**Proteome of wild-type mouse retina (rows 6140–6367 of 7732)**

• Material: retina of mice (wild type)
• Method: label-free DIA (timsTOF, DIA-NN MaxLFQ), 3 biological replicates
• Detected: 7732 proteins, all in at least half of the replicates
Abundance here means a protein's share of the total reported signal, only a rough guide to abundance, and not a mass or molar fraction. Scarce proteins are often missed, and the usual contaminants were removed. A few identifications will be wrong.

• Adgrv1 – Adhesion G-protein coupled receptor V1: 8.2 ppm
• Sap30l – Histone deacetylase complex subunit SAP30L: 8.2 ppm
• Ndfip1 – NEDD4 family-interacting protein 1: 8.2 ppm
• Igf2bp1 – Insulin-like growth factor 2 mRNA-binding protein 1: 8.2 ppm
• Psmg3 – Proteasome assembly chaperone 3: 8.2 ppm
• Dtnb – Dystrobrevin beta: 8.2 ppm
• Prkaa2 – 5'-AMP-activated protein kinase catalytic subunit alpha-2: 8.2 ppm
• Smg6 – Telomerase-binding protein EST1A: 8.2 ppm
• Agps – Alkyldihydroxyacetonephosphate synthase, peroxisomal: 8.2 ppm
• Adcy5 – Adenylate cyclase type 5: 8.2 ppm
• Mapk14 – Mitogen-activated protein kinase 14: 8.2 ppm
• Tor1a – Torsin-1A: 8.2 ppm
• Klhdc4 – Kelch domain-containing protein 4: 8.2 ppm
• Unc80 – Protein unc-80 homolog: 8.2 ppm
• Atpaf2 – ATP synthase mitochondrial F1 complex assembly factor 2: 8.1 ppm
• Agfg2 – Arf-GAP domain and FG repeat-containing protein 2: 8.1 ppm
• Ripor2 – Rho family-interacting cell polarization regulator 2: 8.1 ppm
• Rfc1 – Replication factor C subunit 1: 8.1 ppm
• Pcyt1b – Choline-phosphate cytidylyltransferase B: 8.1 ppm
• Mbp – Myelin basic protein: 8.1 ppm
• Smad3 – Mothers against decapentaplegic homolog 3: 8.1 ppm
• Secisbp2 – Selenocysteine insertion sequence-binding protein 2: 8.1 ppm
• Cyld – Ubiquitin carboxyl-terminal hydrolase CYLD: 8.1 ppm
• Mpped2 – Metallophosphoesterase MPPED2: 8.1 ppm
• Dock3 – Dedicator of cytokinesis protein 3: 8.1 ppm
• Baz2a – Bromodomain adjacent to zinc finger domain protein 2A: 8.1 ppm
• Msrb3 – Methionine-R-sulfoxide reductase B3, mitochondrial: 8.1 ppm
• Prkd1 – Serine/threonine-protein kinase D1: 8.1 ppm
• Nsmce3 – Non-structural maintenance of chromosomes element 3 homolog: 8.1 ppm
• Msantd4 – Myb/SANT-like DNA-binding domain-containing protein 4: 8.1 ppm
• Gpn1 – GPN-loop GTPase 1: 8.1 ppm
• Akap13 – A-kinase anchor protein 13: 8.1 ppm
• Tmem223 – Transmembrane protein 223: 8.1 ppm
• Mmaa – Methylmalonic aciduria type A homolog, mitochondrial: 8.1 ppm
• Nudt15 – Nucleotide triphosphate diphosphatase NUDT15: 8.1 ppm
• Adgra2 – Adhesion G protein-coupled receptor A2: 8.1 ppm
• Amigo2 – Amphoterin-induced protein 2: 8.1 ppm
• Ercc5 – DNA excision repair protein ERCC-5: 8.1 ppm
• Oxa1l – Mitochondrial inner membrane protein OXA1L: 8.1 ppm
• Etv6 – Transcription factor ETV6: 8.1 ppm
• Fbxo42 – F-box only protein 42: 8.1 ppm
• Jmjd7 – Bifunctional peptidase and (3S)-lysyl hydroxylase Jmjd7: 8.1 ppm
• Rab38 – Ras-related protein Rab-38: 8.1 ppm
• Olfml3 – Olfactomedin-like protein 3: 8.1 ppm
• Kdm5b – Lysine-specific demethylase 5B: 8.1 ppm
• Nob1 – RNA-binding protein NOB1: 8.1 ppm
• Cep57 – Centrosomal protein of 57 kDa: 8.1 ppm
• Clip3 – CAP-Gly domain-containing linker protein 3: 8.1 ppm
• Minar2 – Major intrinsically disordered NOTCH2-binding receptor 1-like homolog: 8 ppm
• Pars2 – Probable proline--tRNA ligase, mitochondrial: 8 ppm
• Ankrd33 – Photoreceptor ankyrin repeat protein: 8 ppm
• Smarcad1 – SWI/SNF-related matrix-associated actin-dependent regulator of chromatin subfamily A containing DEAD/H box 1: 8 ppm
• Kat8 – Histone acetyltransferase KAT8: 8 ppm
• Rictor – Rapamycin-insensitive companion of mTOR: 8 ppm
• Taf6l – TAF6-like RNA polymerase II p300/CBP-associated factor-associated factor 65 kDa subunit 6L: 8 ppm
• Cecr2 – Chromatin remodeling regulator CECR2: 8 ppm
• Ift122 – Intraflagellar transport protein 122 homolog: 8 ppm
• Scfd2 – Sec1 family domain-containing protein 2: 8 ppm
• D2hgdh – D-2-hydroxyglutarate dehydrogenase, mitochondrial: 8 ppm
• Cdk4 – Cyclin-dependent kinase 4: 8 ppm
• Slx4ip – Protein SLX4IP: 8 ppm
• Btd – Biotinidase: 8 ppm
• H2-K1 – H-2 class I histocompatibility antigen, K-B alpha chain: 8 ppm
• Arhgef18 – Rho guanine nucleotide exchange factor 18: 8 ppm
• Palld – Palladin: 8 ppm
• Rfesd – Rieske domain-containing protein: 7.9 ppm
• Ptgr1 – Prostaglandin reductase 1: 7.9 ppm
• Ctnnal1 – Alpha-catulin: 7.9 ppm
• Dhcr24 – Delta(24)-sterol reductase: 7.9 ppm
• Nyap2 – Neuronal tyrosine-phosphorylated phosphoinositide-3-kinase adapter 2: 7.9 ppm
• Ints9 – Integrator complex subunit 9: 7.9 ppm
• Myo5b – Unconventional myosin-Vb: 7.9 ppm
• Mier1 – Mesoderm induction early response protein 1: 7.9 ppm
• Cacnb4 – Voltage-dependent L-type calcium channel subunit beta-4: 7.9 ppm
• Rbp4 – Retinol-binding protein 4: 7.9 ppm
• Acox3 – Peroxisomal acyl-coenzyme A oxidase 3: 7.9 ppm
• Suz12 – Polycomb protein Suz12: 7.9 ppm
• Pomk – Protein O-mannose kinase: 7.9 ppm
• Dock1 – Dedicator of cytokinesis protein 1: 7.9 ppm
• Fitm2 – Acyl-coenzyme A diphosphatase FITM2: 7.9 ppm
• Fam114a1 – Protein Noxp20: 7.9 ppm
• Abtb3 – Ankyrin repeat- and BTB/POZ domain-containing protein 3: 7.9 ppm
• Crebrf – CREB3 regulatory factor: 7.9 ppm
• Unc119b – Protein unc-119 homolog B: 7.9 ppm
• Fbxo21 – F-box only protein 21: 7.9 ppm
• Eola1 – Protein EOLA1: 7.9 ppm
• Adam11 – Disintegrin and metalloproteinase domain-containing protein 11: 7.8 ppm
• Zfx – Zinc finger X-chromosomal protein: 7.8 ppm
• Herpud2 – Homocysteine-responsive endoplasmic reticulum-resident ubiquitin-like domain member 2 protein: 7.8 ppm
• Abl2 – Tyrosine-protein kinase ABL2: 7.8 ppm
• Taok2 – Serine/threonine-protein kinase TAO2: 7.8 ppm
• B3galt6 – Beta-1,3-galactosyltransferase 6: 7.8 ppm
• Hif1an – Hypoxia-inducible factor 1-alpha inhibitor: 7.8 ppm
• Cd38 – ADP-ribosyl cyclase/cyclic ADP-ribose hydrolase 1: 7.8 ppm
• Mrpl16 – Large ribosomal subunit protein uL16m: 7.8 ppm
• Fam171a2 – Protein FAM171A2: 7.8 ppm
• Hacl1 – 2-hydroxyacyl-CoA lyase 1: 7.8 ppm
• Agtpbp1 – Cytosolic carboxypeptidase 1: 7.8 ppm
• Arhgap12 – Rho GTPase-activating protein 12: 7.8 ppm
• Amz2 – Archaemetzincin-2: 7.8 ppm
• Glipr2 – Golgi-associated plant pathogenesis-related protein 1: 7.8 ppm
• Myadm – Myeloid-associated differentiation marker: 7.8 ppm
• Rnd3 – Rho-related GTP-binding protein RhoE: 7.7 ppm
• Dagla – Diacylglycerol lipase-alpha: 7.7 ppm
• Flrt2 – Leucine-rich repeat transmembrane protein FLRT2: 7.7 ppm
• Med6 – Mediator of RNA polymerase II transcription subunit 6: 7.7 ppm
• Hira – Protein HIRA: 7.7 ppm
• Jmjd6 – Bifunctional arginine demethylase and lysyl-hydroxylase JMJD6: 7.7 ppm
• Creg1 – Protein CREG1: 7.7 ppm
• Slc30a1 – Proton-coupled zinc antiporter SLC30A1: 7.7 ppm
• Dennd4c – DENN domain-containing protein 4C: 7.7 ppm
• Dhx32 – Putative pre-mRNA-splicing factor ATP-dependent RNA helicase DHX32: 7.7 ppm
• Mark1 – Serine/threonine-protein kinase MARK1: 7.7 ppm
• Rasa2 – Ras GTPase-activating protein 2: 7.7 ppm
• Fmnl2 – Formin-like protein 2: 7.7 ppm
• Nsg2 – Neuronal vesicle trafficking-associated protein 2: 7.7 ppm
• Pcdh19 – Protocadherin-19: 7.7 ppm
• Kmt2c – Histone-lysine N-methyltransferase 2C: 7.7 ppm
• Fbxo41 – F-box only protein 41: 7.7 ppm
• Usp33 – Ubiquitin carboxyl-terminal hydrolase 33: 7.7 ppm
• Ogfod1 – Prolyl 3-hydroxylase OGFOD1: 7.7 ppm
• Zfp292 – Zinc finger protein 292: 7.7 ppm
• N4bp2l2 – NEDD4-binding protein 2-like 2: 7.7 ppm
• Lpin1 – Phosphatidate phosphatase LPIN1: 7.7 ppm
• Smn1 – Survival motor neuron protein: 7.7 ppm
• Flcn – Folliculin: 7.7 ppm
• Tigd2 – Tigger transposable element-derived protein 2: 7.6 ppm
• Txnrd3 – Thioredoxin reductase 3: 7.6 ppm
• Prkcd – Protein kinase C delta type: 7.6 ppm
• Ndufaf6 – NADH dehydrogenase (ubiquinone) complex I, assembly factor 6: 7.6 ppm
• Cnr1 – Cannabinoid receptor 1: 7.6 ppm
• Trnau1ap – tRNA selenocysteine 1-associated protein 1: 7.6 ppm
• Elp6 – Elongator complex protein 6: 7.6 ppm
• Slc5a3 – Sodium/myo-inositol cotransporter: 7.6 ppm
• Plxdc1 – Plexin domain-containing protein 1: 7.6 ppm
• Cdh7 – Cadherin-7: 7.6 ppm
• Lzts2 – Leucine zipper putative tumor suppressor 2: 7.6 ppm
• Ano6 – Anoctamin-6: 7.6 ppm
• Itga2 – Integrin alpha-2: 7.6 ppm
• Actr8 – Actin-related protein 8: 7.6 ppm
• Mnt – Max-binding protein MNT: 7.6 ppm
• Thg1l – Probable tRNA(His) guanylyltransferase: 7.6 ppm
• Cbfb – Core-binding factor subunit beta: 7.6 ppm
• Slc25a15 – Mitochondrial ornithine transporter 1: 7.6 ppm
• Cpeb2 – Cytoplasmic polyadenylation element-binding protein 2: 7.6 ppm
• Hsd17b7 – 3-keto-steroid reductase/17-beta-hydroxysteroid dehydrogenase 7: 7.6 ppm
• Map3k7 – Mitogen-activated protein kinase kinase kinase 7: 7.6 ppm
• Stx2 – Syntaxin-2: 7.6 ppm
• Pikfyve – 1-phosphatidylinositol 3-phosphate 5-kinase: 7.6 ppm
• Hdac10 – Polyamine deacetylase HDAC10: 7.6 ppm
• Ssh2 – Protein phosphatase Slingshot homolog 2: 7.6 ppm
• Rxra – Retinoic acid receptor RXR-alpha: 7.6 ppm
• Clk3 – Dual specificity protein kinase CLK3: 7.6 ppm
• Mrpl30 – Large ribosomal subunit protein uL30m: 7.6 ppm
• Tmem120a – Transmembrane protein 120A: 7.5 ppm
• Mrps25 – Small ribosomal subunit protein mS25: 7.5 ppm
• Adam17 – Disintegrin and metalloproteinase domain-containing protein 17: 7.5 ppm
• Ankrd54 – Ankyrin repeat domain-containing protein 54: 7.5 ppm
• Hat1 – Histone acetyltransferase type B catalytic subunit: 7.5 ppm
• Tsen15 – tRNA-splicing endonuclease subunit Sen15: 7.5 ppm
• Nsd2 – Histone-lysine N-methyltransferase NSD2: 7.5 ppm
• Spock1 – Testican-1: 7.5 ppm
• Gusb – Beta-glucuronidase: 7.5 ppm
• Clstn3 – Calsyntenin-3: 7.5 ppm
• Man2b2 – Epididymis-specific alpha-mannosidase: 7.5 ppm
• Snupn – Snurportin-1: 7.5 ppm
• Slc5a6 – Sodium-dependent multivitamin transporter: 7.5 ppm
• Kifc1 – Kinesin-like protein KIFC1: 7.5 ppm
• Gan – Gigaxonin: 7.5 ppm
• Cavin3 – Caveolae-associated protein 3: 7.5 ppm
• Galnt10 – Polypeptide N-acetylgalactosaminyltransferase 10: 7.5 ppm
• Lrp11 – Low-density lipoprotein receptor-related protein 11: 7.4 ppm
• Ankrd28 – Serine/threonine-protein phosphatase 6 regulatory ankyrin repeat subunit A: 7.4 ppm
• Nemp1 – Nuclear envelope integral membrane protein 1: 7.4 ppm
• Tbl3 – Transducin beta-like protein 3: 7.4 ppm
• Ubxn8 – UBX domain-containing protein 8: 7.4 ppm
• Usp29 – Ubiquitin carboxyl-terminal hydrolase 29: 7.4 ppm
• Bak1 – Bcl-2 homologous antagonist/killer: 7.4 ppm
• Gpaa1 – GPI-anchor transamidase component GPAA1: 7.4 ppm
• Gfod1 – Glucose-fructose oxidoreductase domain-containing protein 1: 7.4 ppm
• Dbp – D site-binding protein: 7.4 ppm
• Lama1 – Laminin subunit alpha-1: 7.4 ppm
• Nck2 – Cytoplasmic protein NCK2: 7.4 ppm
• Brinp1 – BMP/retinoic acid-inducible neural-specific protein 1: 7.4 ppm
• Tnfsf9 – Tumor necrosis factor ligand superfamily member 9: 7.4 ppm
• Itih2 – Inter-alpha-trypsin inhibitor heavy chain H2: 7.4 ppm
• Git2 – ARF GTPase-activating protein GIT2: 7.4 ppm
• Rpf2 – Ribosome production factor 2 homolog: 7.4 ppm
• Ercc3 – General transcription and DNA repair factor IIH helicase/translocase subunit XPB: 7.4 ppm
• Aptx – Aprataxin: 7.4 ppm
• Uvssa – UV-stimulated scaffold protein A: 7.4 ppm
• Kmt2e – Inactive histone-lysine N-methyltransferase 2E: 7.4 ppm
• Ric1 – Guanine nucleotide exchange factor subunit RIC1: 7.4 ppm
• Tdp2 – Tyrosyl-DNA phosphodiesterase 2: 7.3 ppm
• Rcn3 – Reticulocalbin-3: 7.3 ppm
• Prps2 – Ribose-phosphate pyrophosphokinase 2: 7.3 ppm
• Pdgfrb – Platelet-derived growth factor receptor beta: 7.3 ppm
• Ift56 – Intraflagellar transport protein 56: 7.3 ppm
• Emg1 – Ribosomal RNA small subunit methyltransferase NEP1: 7.3 ppm
• Cacna1a – Voltage-dependent P/Q-type calcium channel subunit alpha-1A: 7.3 ppm
• TMEM229B – Transmembrane protein 229B: 7.3 ppm
• Elk1 – ETS domain-containing protein Elk-1: 7.3 ppm
• Pot1 – Protection of telomeres protein 1: 7.3 ppm
• Ripor1 – Rho family-interacting cell polarization regulator 1: 7.3 ppm
• Tor1aip2 – Torsin-1A-interacting protein 2: 7.3 ppm
• Nop14 – Nucleolar protein 14: 7.3 ppm
• Alg6 – Dolichyl pyrophosphate Man9GlcNAc2 alpha-1,3-glucosyltransferase: 7.3 ppm
• Fhod1 – FH1/FH2 domain-containing protein 1: 7.3 ppm
• Dennd4b – DENN domain-containing protein 4B: 7.3 ppm
• Dync2li1 – Cytoplasmic dynein 2 light intermediate chain 1: 7.3 ppm
• Isg20l2 – Interferon-stimulated 20 kDa exonuclease-like 2: 7.3 ppm
• Eepd1 – Endonuclease/exonuclease/phosphatase family domain-containing protein 1: 7.2 ppm
• Atg101 – Autophagy-related protein 101: 7.2 ppm
• Dpyd – Dihydropyrimidine dehydrogenase [NADP(+)]: 7.2 ppm
• Mplkip – M-phase-specific PLK1-interacting protein: 7.2 ppm
• Phf12 – PHD finger protein 12: 7.2 ppm
• Wipf3 – WAS/WASL-interacting protein family member 3: 7.2 ppm
• Natd1 – Protein NATD1: 7.2 ppm
• Lpcat4 – Lysophospholipid acyltransferase LPCAT4: 7.2 ppm
• Pdcd11 – Protein RRP5 homolog: 7.2 ppm
• Usp30 – Ubiquitin carboxyl-terminal hydrolase 30: 7.2 ppm
• Lsg1 – Large subunit GTPase 1 homolog: 7.2 ppm
• Znf280d – Zinc finger protein 280D: 7.2 ppm
• Snx19 – Sorting nexin-19: 7.2 ppm
• Ubn2 – Ubinuclein-2: 7.2 ppm
• Med16 – Mediator of RNA polymerase II transcription subunit 16: 7.2 ppm
• Cabp5 – Calcium-binding protein 5: 7.2 ppm
• Cyp46a1 – Cholesterol 24-hydroxylase: 7.2 ppm